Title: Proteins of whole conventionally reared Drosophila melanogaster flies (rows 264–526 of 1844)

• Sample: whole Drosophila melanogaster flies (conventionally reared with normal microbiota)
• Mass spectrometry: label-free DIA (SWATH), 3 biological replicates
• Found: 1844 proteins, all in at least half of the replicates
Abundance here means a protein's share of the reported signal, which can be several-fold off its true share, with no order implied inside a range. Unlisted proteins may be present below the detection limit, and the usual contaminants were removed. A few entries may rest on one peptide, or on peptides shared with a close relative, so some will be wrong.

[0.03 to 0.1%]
• Acsl Acyl-CoA synthetase long-chain, isoform J
• Act42A/Act5C Actin-42A
• Akap200 A-kinase anchor protein 200
• alpha-Spec Spectrin alpha chain
• alt Aluminum tubes, isoform G
• anon-SAGE:Wang-110 Peptidase S1 domain-containing protein
• Anp32a Acidic leucine-rich nuclear phosphoprotein 32 family member A
• Arc42 Short-chain specific acyl-CoA dehydrogenase, mitochondrial
• Arr2 Phosrestin-1
• betaCOP Coatomer subunit beta
• BG642312 BG642312, isoform A
• bnb Protein bangles and beads
• Bsg Basigin, isoform G
• CaBP1 Protein disulfide-isomerase A6 homolog
• Calr Calreticulin
• CG15347-RB DUF753 domain-containing protein
• CG31684 Lipase domain-containing protein
• CG43101-RA MIP29410p1
• cg7461 Very long-chain specific acyl-CoA dehydrogenase, mitochondrial
• Chd64 Transgelin
• Clc Clathrin light chain
• Cndp2 M20_dimer domain-containing protein
• Cnx99A Calnexin 99A, isoform A
• cora Protein 4.1 homolog
• COX7A Cytochrome c oxidase subunit 7A, mitochondrial
• COX7AL2 Cytochrome c oxidase subunit 7A-like 2, isoform A
• CT9987 DUF1907 domain-containing protein
• Desat1 FA_desaturase domain-containing protein
• Dmel\CG11396 TPR_REGION domain-containing protein
• Dmel\CG13321 RE03883p
• Dmel\CG13887 Endoplasmic reticulum transmembrane protein
• Dmel\CG1635 LD44914p
• Dmel\CG1648 Uncharacterized protein, isoform B
• Dmel\CG17097 AB hydrolase-1 domain-containing protein
• Dmel\CG17127 Uncharacterized protein, isoform A
• Dmel\CG2767 Aldo_ket_red domain-containing protein
• Dmel\CG2852 Peptidyl-prolyl cis-trans isomerase
• Dmel\CG3999 Glycine cleavage system P protein
• Dmel\CG5355 Post-proline cleaving enzyme
• Dmel\CG5946 NADH-cytochrome b5 reductase
• Dmel\CG9331 Glyoxylate reductase/hydroxypyruvate reductase
• Dmel\CG9512 GMC_OxRdtase_N domain-containing protein
• DppIII Dipeptidyl peptidase 3
• Dup99B Ductus ejaculatorius peptide 99B
• Eaat1 Amino acid transporter
• eEF1beta Probable elongation factor 1-beta
• eEF1delta Probable elongation factor 1-delta
• EG:BACR7A4.14 EG:BACR7A4.14 protein
• eIF4A Eukaryotic initiation factor 4A
• Gbeta76C Guanine nucleotide-binding protein subunit beta-2
• Gdi Rab GDP dissociation inhibitor
• Got1 Aspartate transaminase
• Gp93 Heat shock protein 83
• GRP170 EG:25E8.1 protein
• His4 Histone H4
• Hsc70-5 Heat shock 70 kDa protein cognate 5
• Hsp60A Heat shock protein 60A
• Hsp60C 60 kDa heat shock protein homolog 2, mitochondrial
• Idgf6 Imaginal disk growth factor 6
• IM33 BPTI/Kunitz inhibitor domain-containing protein
• Irp-1B Citrate hydro-lyase
• Jheh1 Epoxide hydrolase
• Jon99Cii/Jon99Ciii Serine protease 1
• Jwa PRA1 family protein
• Karybeta3 FI07923p
• Kr-h2 Krueppel homolog 2
• kra Protein krasavietz
• l(2)01289 Lethal (2) 01289, isoform F
• LanA Laminin subunit alpha
• LanB2 Laminin subunit gamma-1
• levy Levy, isoform A
• Lmpt Limpet, isoform K
• LSm1 U6 snRNA-associated Sm-like protein LSm1
• mEFTu1 Elongation factor Tu
• Men-b Malic enzyme
• Mgstl Glutathione transferase
• mrva MFS domain-containing protein
• MSBP Cytochrome b5 heme-binding domain-containing protein
• Mthfs 5-formyltetrahydrofolate cyclo-ligase
• Mtpbeta acetyl-CoA C-acyltransferase
• ND-13A NADH dehydrogenase [ubiquinone] iron-sulfur protein 6, mitochondrial
• ND-13B NADH dehydrogenase (Ubiquinone) 13 kDa B subunit
• ND-24 NADH dehydrogenase (Ubiquinone) 24 kDa subunit, isoform A
• ND-30 NADH dehydrogenase [ubiquinone] iron-sulfur protein 3, mitochondrial
• ND-39 Epimerase domain-containing protein
• ND-ASHI NADH dehydrogenase [ubiquinone] 1 beta subcomplex subunit 8, mitochondrial
• ND-B12 Complex I-B12
• ND-SGDH Complex I-SGDH
• Neb-cGP Neb-cGP, isoform A
• Noc3 Nucleolar complex protein 3
• nrv2 Sodium/potassium-transporting ATPase subunit beta-2
• nrv3 Nervana 3, isoform E
• Nurf-38 Inorganic pyrophosphatase
• Obp56d General odorant-binding protein 56d
• ova Nrf1_DNA-bind domain-containing protein
• P32 CG6459 protein
• P5CDh1 Multifunctional fusion protein
• P5CS Delta-1-pyrroline-5-carboxylate synthase
• pAbp Polyadenylate-binding protein
• Past1 AT21416p
• Pdh Fat body protein 2
• Pfk ATP-dependent 6-phosphofructokinase
• Phb2 Prohibitin
• Pka-C1 cAMP-dependent protein kinase catalytic subunit 1
• PMCA Calcium-transporting ATPase
• Prat2 Amidophosphoribosyltransferase
• Prosalpha3 Proteasome subunit alpha type-4
• Prosalpha6 Proteasome subunit alpha type-1
• Prosbeta2 Proteasome subunit beta
• RH61753p MICOS complex subunit MIC10
• RpL11 Large ribosomal subunit protein uL5
• RpL14 Large ribosomal subunit protein eL14
• RpL18A Large ribosomal subunit protein eL20
• RpL22 Large ribosomal subunit protein eL22
• RpL28 Large ribosomal subunit protein eL28
• RpL36A IP17351p
• RpL4 Large ribosomal subunit protein uL4
• RpL5 Large ribosomal subunit protein uL18
• RpL6 60S ribosomal protein L6
• RpS12 Small ribosomal subunit protein eS12
• RpS13 Small ribosomal subunit protein uS15
• RpS15 40S ribosomal protein S15
• RpS16 Small ribosomal subunit protein uS9
• RpS23 Small ribosomal subunit protein uS12
• RpS27 40S ribosomal protein S27
• RpS28b Small ribosomal subunit protein eS28
• RpS4 Small ribosomal subunit protein eS4
• RpS7 Small ribosomal subunit protein eS7
• RpS8 Small ribosomal subunit protein eS8
• Scsalpha1 Succinate--CoA ligase [ADP/GDP-forming] subunit alpha, mitochondrial
• ScsbetaA Succinate--CoA ligase
• SdhB Succinate dehydrogenase [ubiquinone] iron-sulfur subunit, mitochondrial
• Sec31 WD_REPEATS_REGION domain-containing protein
• Sfp79B GEO11741p1
• sls Titin
• Sod2 Superoxide dismutase [Mn], mitochondrial
• SP Accessory gland-specific peptide 70A
• spidey RH59310p
• Spn38F SERPIN domain-containing protein
• Spn77Bc SERPIN domain-containing protein
• Ssadh Succinate-semialdehyde dehydrogenase
• Syn1 PDZ domain-containing protein
• TER94 Transitional endoplasmic reticulum ATPase TER94
• tobi RE74917p
• TpnC25D GEO07854p1
• Trx2 Thioredoxin-2
• Tsp42Ee Tetraspanin
• Ugt36D1 UDP-glucuronosyltransferase
• UQCR-11 Cytochrome b-c1 complex subunit 6
• Vha100-2 V-type proton ATPase subunit a
• Vha100-4 V-type proton ATPase subunit a
• Vha14-1 V-type proton ATPase subunit F 1
• Vha44 V-type proton ATPase subunit C
• Vha55 V-type proton ATPase subunit B
• Vha68-2 V-type proton ATPase catalytic subunit A isoform 2
• VhaSFD V-type proton ATPase subunit H
• Zasp52 PDZ and LIM domain protein Zasp
• Zasp66 PDZ domain-containing protein

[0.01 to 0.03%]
• Acbp2 Acyl-CoA-binding protein homolog
• AcCoAS Acetyl-coenzyme A synthetase
• Acp65Aa Adult cuticle protein 65Aa
• Acp76A Accessory gland protein Acp76A
• Ak2 Adenylate kinase 2
• Aldh-III Aldedh domain-containing protein
• alpha-Est7 Carboxylic ester hydrolase
• anon-WO0140519.48 10 kDa heat shock protein, mitochondrial
• AnxB10 Annexin B10
• Apt1 Abhydrolase_2 domain-containing protein
• ArfGAP3 Arf-GAP domain-containing protein
• Bbd Uncharacterized protein, isoform A
• BG642163 BG642163, isoform A
• BomBc3 Bomanin bicipital 3, isoform A
• bs30c03.y1 FI13205p
• Cdc16 TPR_REGION domain-containing protein
• CG17896 Probable methylmalonate-semialdehyde/malonate-semialdehyde dehydrogenase [acylating], mitochondrial
• CG32919 Fatty acyl-CoA reductase
• CG5364 Dolichyl-diphosphooligosaccharide--protein glycosyltransferase subunit 1
• chp Chaoptin
• Cht6 Chitinase 6, isoform C
• CK01296 Signal sequence receptor subunit gamma
• colt Congested-like trachea protein
• cPges Cytosolic Prostaglandin E synthase
• D2hgdh FAD-binding PCMH-type domain-containing protein
• Dmel\CG10513 CHK domain-containing protein
• Dmel\CG10527 Farnesoic acid O-methyl transferase domain-containing protein
• Dmel\CG16986 4HBT domain-containing protein
• Dmel\CG30376 AT13886p
• Dmel\CG5958 CRAL-TRIO domain-containing protein
• Dmel\CG6726 M20_dimer domain-containing protein
• Dmel\CG8993 Thioredoxin domain-containing protein
• Dmel\CG9498 CHK domain-containing protein
• Ebp Ejaculatory bulb-specific protein 1
• Echs1 Enoyl-CoA hydratase, short chain 1, isoform A
• eEF1gamma Elongation factor 1-gamma
• EG:BACR37P7.8 EG:BACR37P7.8 protein
• endos Endosulfine, isoform A
• Fdh Alcohol dehydrogenase class-3
• FeCh Ferrochelatase, mitochondrial
• for cGMP-dependent protein kinase, isozyme 2 forms cD4/T1/T3A/T3B
• futsch Microtubule-associated protein futsch
• G6pd Glucose-6-phosphate 1-dehydrogenase
• Gabat (S)-3-amino-2-methylpropionate transaminase
• Galk GH11113p
• Gart Trifunctional purine biosynthetic protein adenosine-3
• Ggamma30A Guanine nucleotide-binding protein subunit gamma-e
• GH07925p Short/branched chain specific acyl-CoA dehydrogenase, mitochondrial
• Gnmt Glycine N-methyltransferase
• Gp150 Gp150, isoform D
• Grx1 Glutaredoxin domain-containing protein
• GS Glutamine amidotransferase type-2 domain-containing protein
• GstE12 Glutathione S transferase E12, isoform A
• Idgf2 Chitinase-like protein Idgf2
• Inx2 Innexin inx2
• Irp-1A Citrate hydro-lyase
• l(2)gl Lethal(2) giant larvae protein
• Lam Lamin Dm0
• lectin-29Ca C-type lectin domain-containing protein
• LManII Alpha-mannosidase
• LManVI Alpha-mannosidase
• lost LD30155p
• Mlp84B Muscle LIM protein Mlp84B
• Mppa Mitochondrial-processing peptidase subunit alpha
• mt:ND1 NADH-ubiquinone oxidoreductase chain 1
• ND-B16.6 Complex I-B16.6
• nrv1 Sodium/potassium-transporting ATPase subunit beta-1
• Obp19d General odorant-binding protein 19d
• Obp56g Odorant-binding protein 56g
• Obsc Protein Obscurin
• Pgd 6-phosphogluconate dehydrogenase, decarboxylating
• Pisd Phosphatidylserine decarboxylase proenzyme, mitochondrial
• Ppm1 PPM-type phosphatase domain-containing protein
• PPO1 Tyrosinase_Cu-bd domain-containing protein
• Prosalpha7 Proteasome subunit alpha type-3
• Prosbeta5 Proteasome subunit beta
• Psa Puromycin-sensitive aminopeptidase
• Psat Phosphoserine aminotransferase
• Pur-alpha Purine-rich binding protein-alpha, isoform B
• Rab11 Rab11
• Rab5 Ras-related protein Rab5
• Rho1 Ras-like GTP-binding protein Rho1
• Roe1 GrpE protein homolog, mitochondrial
• RpL12 60S ribosomal protein L12
• RpL13A Large ribosomal subunit protein uL13
• RpL36 Large ribosomal subunit protein eL36
• RpL7 Large ribosomal subunit protein uL30
• RpL7A Large ribosomal subunit protein eL8
• Rpn7 26S proteasome non-ATPase regulatory subunit 6
• RpS19a Small ribosomal subunit protein eS19A
• Rtnl1 Reticulon-like protein
• RyR Ryanodine receptor
• Sc2 Very-long-chain enoyl-CoA reductase
• Scp2 Calcium-binding protein
• scpr-C SCP domain-containing protein
• Sh3beta SH3 domain-binding glutamic acid-rich protein homolog
• slgA Proline dehydrogenase 1, mitochondrial
• sta Small ribosomal subunit protein uS2
• Stip1 TPR_REGION domain-containing protein
• su(r) Dihydropyrimidine dehydrogenase
• Tctp Translationally-controlled tumor protein homolog
• Trxr1 Thioredoxin reductase 1, mitochondrial
• Tudor-SN Staphylococcal nuclease domain-containing protein 1
• Uba1 Ubiquitin-activating enzyme E1
• UQCR-14 Cytochrome b-c1 complex subunit 7